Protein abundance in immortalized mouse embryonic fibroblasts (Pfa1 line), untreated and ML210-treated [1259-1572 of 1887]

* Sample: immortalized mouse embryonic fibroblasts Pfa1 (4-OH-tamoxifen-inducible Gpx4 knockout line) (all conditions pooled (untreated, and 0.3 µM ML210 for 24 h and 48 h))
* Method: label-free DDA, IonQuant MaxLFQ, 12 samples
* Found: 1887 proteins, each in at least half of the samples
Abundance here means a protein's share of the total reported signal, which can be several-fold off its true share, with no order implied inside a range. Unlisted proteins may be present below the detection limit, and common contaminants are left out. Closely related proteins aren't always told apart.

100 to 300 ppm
ATP-dependent translocase ABCB1 (Abcb1b); Cysteine--tRNA ligase, cytoplasmic (Cars1); Probable ATP-dependent RNA helicase DDX20 (Ddx20); Dynamin-1-like protein (Dnm1l); ER membrane protein complex subunit 8 (Emc8); Peptidyl-prolyl cis-trans isomerase FKBP8 (Fkbp8); Hepatocyte growth factor-regulated tyrosine kinase substrate (Hgs); Importin-9 (Ipo9); 7SK snRNA methylphosphate capping enzyme (Mepce); Protein LYRIC (Mtdh); Palladin (Palld); Mitochondrial-processing peptidase subunit beta (Pmpcb); Pre-mRNA-splicing factor 38B (Prpf38b); Replication factor C subunit 2 (Rfc2); Twinfilin-1 (Twf1); Ubiquitin-conjugating enzyme E2 S (Ube2s); Nucleolar transcription factor 1 (Ubtf).
WD repeat-containing protein 46 (Wdr46).

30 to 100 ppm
Protein AATF (Aatf); Complex I assembly factor ACAD9, mitochondrial (Acad9); Long-chain specific acyl-CoA dehydrogenase, mitochondrial (Acadl); Short-chain specific acyl-CoA dehydrogenase, mitochondrial (Acads); Cytoplasmic aconitate hydratase (Aco1); Acyl-coenzyme A thioesterase 2, mitochondrial (Acot2); Long-chain-fatty-acid--CoA ligase 4 (Acsl4); Actin-like protein 6A (Actl6a); ATPase family gene 2 protein homolog A (Afg2a); Adenylate kinase 4, mitochondrial (Ak4); Alpha-aminoadipic semialdehyde dehydrogenase (Aldh7a1); Anillin (Anln); AP-1 complex subunit gamma-1 (Ap1g1); AP-3 complex subunit beta-1 (Ap3b1); ADP-ribosylation factor 6 (Arf6); Arfaptin-1 (Arfip1); Rho guanine nucleotide exchange factor 2 (Arhgef2).
Actin-related protein 2/3 complex subunit 5-like protein (Arpc5l); Outer mitochondrial transmembrane helix translocase (Atad1); ATPase family AAA domain-containing protein 3A (Atad3a); Sodium/potassium-transporting ATPase subunit beta-3 (Atp1b3); V-type proton ATPase subunit C 1 (Atp6v1c1); V-type proton ATPase subunit E 1 (Atp6v1e1); Bromodomain adjacent to zinc finger domain protein 1A (Baz1a); Branched-chain-amino-acid aminotransferase, cytosolic (Bcat1); Dual E2 ubiquitin-conjugating enzyme/E3 ubiquitin-protein ligase BIRC6 (Birc6); Biliverdin reductase A (Blvra); Bystin (Bysl); Cullin-associated NEDD8-dissociated protein 2 (Cand2); Calpastatin (Cast); Chromobox protein homolog 1 (Cbx1); CD2-associated protein (Cd2ap); Cadherin-2 (Cdh2); Centrosomal protein of 55 kDa (Cep55).
Ceramide synthase 2 (Cers2); Cofilin-2 (Cfl2); Cholesin (Chlsn); CDGSH iron-sulfur domain-containing protein 2 (Cisd2); ATP-dependent clpX-like chaperone, mitochondrial (Clpx); Clathrin light chain A (Clta); CCR4-NOT transcription complex subunit 1 (Cnot1); CCR4-NOT transcription complex subunit 9 (Cnot9); Cordon-bleu protein-like 1 (Cobll1); COMM domain-containing protein 9 (Commd9); Coatomer subunit epsilon (Cope); COP9 signalosome complex subunit 5 (Cops5); COP9 signalosome complex subunit 6 (Cops6); Cytochrome c oxidase subunit 5B, mitochondrial (Cox5b); Cleavage stimulation factor subunit 3 (Cstf3); C-terminal-binding protein 1 (Ctbp1); Cullin-2 (Cul2).
Cullin-3 (Cul3); Cullin-4B (Cul4b); Homeobox protein cut-like 1 (Cux1); Pre-mRNA-splicing factor CWC22 homolog (Cwc22); Cytochrome P450 20A1 (Cyp20a1); CYFIP-related Rac1 interactor B (Cyrib); Small ribosomal subunit protein mS29 (Dap3); Drebrin (Dbn1); DDB1- and CUL4-associated factor 13 (Dcaf13); m7GpppX diphosphatase (Dcps); ATP-dependent RNA helicase DDX19A (Ddx19a); ATP-dependent RNA helicase DDX24 (Ddx24); ATP-dependent RNA helicase DDX42 (Ddx42); Dynein axonemal assembly factor 5 (Dnaaf5); DnaJ homolog subfamily B member 1 (Dnajb1); DnaJ homolog subfamily C member 9 (Dnajc9); Dynamin-2 (Dnm2).
Dipeptidyl peptidase 3 (Dpp3); Developmentally-regulated GTP-binding protein 2 (Drg2); Dynein light chain Tctex-type 1 (Dynlt1); Enoyl-CoA hydratase, mitochondrial (Echs1); Proteasome adapter and scaffold protein ECM29 (Ecpas); EH domain-containing protein 2 (Ehd2); Translation initiation factor eIF2B subunit beta (Eif2b2); Translation initiation factor eIF2B subunit epsilon (Eif2b5); Zinc phosphodiesterase ELAC protein 2 (Elac2); ER membrane protein complex subunit 2 (Emc2); Erlin-2 (Erlin2); ESF1 homolog (Esf1); Constitutive coactivator of PPAR-gamma-like protein 1 (FAM120A); Fatty acyl-CoA reductase 1 (Far1); Fibulin-2 (Fbln2); Fragile X messenger ribonucleoprotein 1 (Fmr1); Transcriptional repressor p66-beta (Gatad2b).
Glutamine--fructose-6-phosphate aminotransferase [isomerizing] 1 (Gfpt1); Glia maturation factor beta (Gmfb); Guanine nucleotide-binding protein subunit alpha-11 (Gna11); Guanine nucleotide-binding protein G(i) subunit alpha-3 (Gnai3); Nucleolar GTP-binding protein 2 (Gnl2); N-acetylglucosamine-6-sulfatase (Gns); Probable glutathione peroxidase 8 (Gpx8); Growth factor receptor-bound protein 2 (Grb2); Glycogen synthase kinase-3 beta (Gsk3b); H-2 class I histocompatibility antigen, D-B alpha chain (H2-D1); Hepatoma-derived growth factor-related protein 2 (Hdgfl2); Hexokinase-1 (Hk1); High mobility group protein B3 (Hmgb3); Heterogeneous nuclear ribonucleoprotein U-like protein 1 (Hnrnpul1); Heterochromatin protein 1-binding protein 3 (Hp1bp3); Heat shock 70 kDa protein 4L (Hspa4l); Hsp70-binding protein 1 (Hspbp1).
Basement membrane-specific heparan sulfate proteoglycan core protein (Hspg2); Insulin-degrading enzyme (Ide); Isochorismatase domain-containing protein 1 (Isoc1); Integrin alpha-5 (Itga5); Integrin alpha-V (Itgav); Transcription factor JunB (Junb); Alpha-ketoglutarate dehydrogenase component 4 (Kgd4); Kinesin-like protein KIF20A (Kif20a); Kinesin light chain 1 (Klc1); GTPase KRas (Kras); KRR1 small subunit processome component homolog (Krr1); Mitochondrial proton/calcium exchanger protein (Letm1); DNA ligase 1 (Lig1); Leucine-rich repeat-containing protein 40 (Lrrc40); Leucine-rich repeat-containing protein 47 (Lrrc47); Leucine-rich repeat flightless-interacting protein 1 (Lrrfip1); U6 snRNA-associated Sm-like protein LSm7 (Lsm7).
Leukotriene A-4 hydrolase (Lta4h); Putative RNA-binding protein Luc7-like 1 (Luc7l); Protein mago nashi homolog (Magoh); Protein MAK16 homolog (Mak16); Amine oxidase [flavin-containing] A (Maoa); Microtubule-associated protein 1S (Map1s); Dual specificity mitogen-activated protein kinase kinase 1 (Map2k1); Methyl-CpG-binding domain protein 3 (Mbd3); Enoyl-[acyl-carrier-protein] reductase, mitochondrial (Mecr); Methionine aminopeptidase 2 (Metap2); Protein MIX23 (Mix23); Malectin (Mlec); U3 small nucleolar ribonucleoprotein protein MPP10 (Mphosph10); C-type mannose receptor 2 (Mrc2); Large ribosomal subunit protein uL10m (Mrpl10); Large ribosomal subunit protein mL49 (Mrpl49); Small ribosomal subunit protein mS22 (Mrps22).
Small ribosomal subunit protein mS26 (Mrps26); Small ribosomal subunit protein mS27 (Mrps27); Small ribosomal subunit protein mS34 (Mrps34); Small ribosomal subunit protein bS6m (Mrps6); Small ribosomal subunit protein uS9m (Mrps9); Protein misato homolog 1 (Msto1); Metastasis-associated protein MTA1 (Mta1); Exosome RNA helicase MTR4 (Mtrex); N-alpha-acetyltransferase 10 (Naa10); N-alpha-acetyltransferase 25, NatB auxiliary subunit (Naa25); Alpha-soluble NSF attachment protein (Napa); Nicastrin (Ncstn); Protein NDRG1 (Ndrg1); NADH dehydrogenase [ubiquinone] 1 alpha subcomplex subunit 10, mitochondrial (Ndufa10); NADH dehydrogenase [ubiquinone] 1 alpha subcomplex subunit 8 (Ndufa8); NADH dehydrogenase [ubiquinone] 1 beta subcomplex subunit 10 (Ndufb10); NADH dehydrogenase [ubiquinone] iron-sulfur protein 3, mitochondrial (Ndufs3).
NADH dehydrogenase [ubiquinone] iron-sulfur protein 7, mitochondrial (Ndufs7); Ribosome quality control complex subunit NEMF (Nemf); Neuroguidin (Ngdn); Protein Niban 1 (Niban1); Neurolysin, mitochondrial (Nln); RNA-binding protein NOB1 (Nob1); Nucleolar complex protein 4 homolog (Noc4l); Polynucleotide 5'-hydroxyl-kinase NOL9 (Nol9); BOS complex subunit NOMO1 (Nomo1); Nucleolar protein 14 (Nop14); Puromycin-sensitive aminopeptidase (Npepps); Neuroplastin (Nptn); Ribosome biogenesis protein NSA2 homolog (Nsa2); N-terminal Xaa-Pro-Lys N-methyltransferase 1 (Ntmt1); ADP-sugar pyrophosphatase (Nudt5); FMR1-interacting protein NUFIP2 (Nufip2); Nuclear pore complex protein Nup107 (Nup107).
Nucleoporin NUP188 (Nup188); Nuclear pore glycoprotein p62 (Nup62); Opioid growth factor receptor (Ogfr); Ubiquitin thioesterase OTUB1 (Otub1); Deubiquitinase OTUD6B (Otud6b); Bifunctional 3'-phosphoadenosine 5'-phosphosulfate synthase 1 (Papss1); Alpha-parvin (Parva); Pyruvate carboxylase, mitochondrial (Pc); PDZ and LIM domain protein 2 (Pdlim2); PDZ and LIM domain protein 5 (Pdlim5); Sister chromatid cohesion protein PDS5 homolog A (Pds5a); Pyridoxal-dependent decarboxylase domain-containing protein 1 (Pdxdc1); Peflin (Pef1); Proline-, glutamic acid- and leucine-rich protein 1 (Pelp1); Serine/threonine-protein phosphatase PGAM5, mitochondrial (Pgam5); Phosphatidylinositol-binding clathrin assembly protein (Picalm); Cytosolic phospholipase A2 (Pla2g4a).
Phospholipase A-2-activating protein (Plaa); Perilipin-3 (Plin3); RNA-binding protein PNO1 (Pno1); DNA-directed RNA polymerases I and III subunit RPAC2 (Polr1d); DNA-directed RNA polymerases I, II, and III subunit RPABC1 (Polr2e); Liprin-beta-1 (Ppfibp1); Protein phosphatase 1 regulatory subunit 12A (Ppp1r12a); Phostensin (Ppp1r18); Serine/threonine-protein phosphatase 2A 65 kDa regulatory subunit A beta isoform (Ppp2r1b); PRA1 family protein 2 (Praf2); DNA primase large subunit (Prim2); 5'-AMP-activated protein kinase catalytic subunit alpha-1 (Prkaa1); cAMP-dependent protein kinase type II-alpha regulatory subunit (Prkar2a); Serine/threonine-protein kinase PRP4 homolog (Prp4k); U4/U6 small nuclear ribonucleoprotein Prp3 (Prpf3); Phosphoribosyl pyrophosphate synthase-associated protein 2 (Prpsap2); 26S proteasome non-ATPase regulatory subunit 9 (Psmd9).
Proteasome assembly chaperone 3 (Psmg3); Paraspeckle component 1 (Pspc1); Small ribosomal subunit protein mS39 (Ptcd3); Serine/threonine-protein phosphatase 2A activator (Ptpa); Glycogen phosphorylase, brain form (Pygb); Ras-related protein Rab-31 (Rab31); Double-strand-break repair protein rad21 homolog (Rad21); Ras-related protein Ral-B (Ralb); RNA-binding protein 27 (Rbm27); RNA-binding protein with multiple splicing 2 (Rbpms2); RNA 3'-terminal phosphate cyclase-like protein (Rcl1); Reticulocalbin-2 (Rcn2); Receptor expression-enhancing protein 5 (Reep5); Regulation of nuclear pre-mRNA domain-containing protein 1B (Rprd1b); Ras suppressor protein 1 (Rsu1); RNA 3'-terminal phosphate cyclase (RtcA); SUMO-activating enzyme subunit 1 (Sae1).
SR-related and CTD-associated factor 8 (Scaf8); Sterol carrier protein 2 (Scp2); Retinoid-inducible serine carboxypeptidase (Scpep1); SEC23-interacting protein (Sec23ip); Translocation protein SEC62 (Sec62); Small EDRK-rich factor 2 (Serf2); Plasminogen activator inhibitor 1 (Serpine1); Splicing factor 3B subunit 5 (Sf3b5); Splicing factor 3B subunit 6 (Sf3b6); Swi5-dependent recombination DNA repair protein 1 homolog (Sfr1); Small glutamine-rich tetratricopeptide repeat-containing protein alpha (Sgta); Adapter Sh3bgrl (Sh3bgrl); SH3 domain-containing kinase-binding protein 1 (Sh3kbp1); Mitochondrial 2-oxoglutarate/malate carrier protein (Slc25a11); Electrogenic aspartate/glutamate antiporter SLC25A13, mitochondrial (Slc25a13); Mothers against decapentaplegic homolog 2 (Smad2); SWI/SNF-related matrix-associated actin-dependent regulator of chromatin subfamily A member 4 (Smarca4).
SWI/SNF complex subunit SMARCC1 (Smarcc1); SWI/SNF-related matrix-associated actin-dependent regulator of chromatin subfamily E member 1 (Smarce1); Structural maintenance of chromosomes flexible hinge domain-containing protein 1 (Smchd1); U2 small nuclear ribonucleoprotein B'' (Snrpb2); Sorting nexin-6 (Snx6); Sorting nexin-9 (Snx9); Sterol O-acyltransferase 1 (Soat1); Protein SON (Son); Signal peptidase complex subunit 1 (Spcs1); Signal peptidase complex subunit 2 (Spcs2); Sulfiredoxin-1 (Srxn1); Double-stranded RNA-binding protein Staufen homolog 1 (Stau1); STE20/SPS1-related proline-alanine-rich protein kinase (Stk39); Syntaxin-12 (Stx12); Transcription elongation factor SPT4-A (Supt4h1a); Symplekin (Sympk); Translational activator of cytochrome c oxidase 1 (Taco1).
TBC1 domain family member 15 (Tbc1d15); Tubulin-folding cofactor B (Tbcb); Transducin beta-like protein 2 (Tbl2); THO complex subunit 2 (Thoc2); Thimet oligopeptidase (Thop1); Mitochondrial import inner membrane translocase subunit TIM44 (Timm44); Transmembrane 9 superfamily member 3 (Tm9sf3); Transmembrane protein 126A (Tmem126a); Transmembrane protein 214 (Tmem214); Transportin-3 (Tnpo3); Mitochondrial import receptor subunit TOM40 homolog (Tomm40); Cdc42-interacting protein 4 (Trip10); E3 ubiquitin-protein ligase TRIP12 (Trip12); Thyroid receptor-interacting protein 6 (Trip6); Telomerase RNA component interacting RNase (Trir); tRNA (uracil-5-)-methyltransferase homolog A (Trmt2a); CCA tRNA nucleotidyltransferase 1, mitochondrial (Trnt1).
Alpha-taxilin (Txlna); U2 snRNP-associated SURP motif-containing protein (U2surp); NEDD8-activating enzyme E1 catalytic subunit (Uba3); Ubiquitin-conjugating enzyme E2 variant 2 (Ube2v2); UBX domain-containing protein 1 (Ubxn1); UBX domain-containing protein 4 (Ubxn4); Ubiquitin-fold modifier 1 (Ufm1); E3 ubiquitin-protein ligase UHRF1 (Uhrf1); Cytochrome b-c1 complex subunit 6, mitochondrial (Uqcrh); Ubiquitin carboxyl-terminal hydrolase 39 (Usp39); Ubiquitin carboxyl-terminal hydrolase 4 (Usp4); Ubiquitin carboxyl-terminal hydrolase 5 (Usp5); U3 small nucleolar RNA-associated protein 14 homolog A (Utp14a); Small subunit processome component 20 homolog (Utp20); Something about silencing protein 10 (Utp3); U3 small nucleolar RNA-associated protein 4 homolog (Utp4); Vacuolar protein sorting-associated protein 4B (Vps4b).
WD repeat-containing protein 75 (Wdr75); Xaa-Pro aminopeptidase 1 (Xpnpep1); Exportin-7 (Xpo7); Tyrosine--tRNA ligase, mitochondrial (Yars2); Zinc finger CCCH domain-containing protein 15 (Zc3h15); Zinc finger RNA-binding protein (Zfr); Zinc finger protein 706 (Znf706).